Title: LIPA, Lipase, Gallus gallus [F1P3J5]

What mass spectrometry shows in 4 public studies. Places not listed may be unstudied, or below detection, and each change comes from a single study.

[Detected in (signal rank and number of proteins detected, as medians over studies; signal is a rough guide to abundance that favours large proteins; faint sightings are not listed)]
- bursa of Fabricius (Gallus gallus with Reticuloendotheliosis virus)	#2700 of 5600 (1 study)
- chondrogenic micromass culture	#3200 of 5900 (1 study)
- liver	#3700 of 5300 (1 study)

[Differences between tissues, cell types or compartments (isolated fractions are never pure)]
- Gallus gallus embryo cells; migrasomes (collagen) vs cell body: 2.9× higher (n=3)
- Gallus gallus embryo cells; migrasomes (trypsin) vs cell body: 2.3× higher (n=2)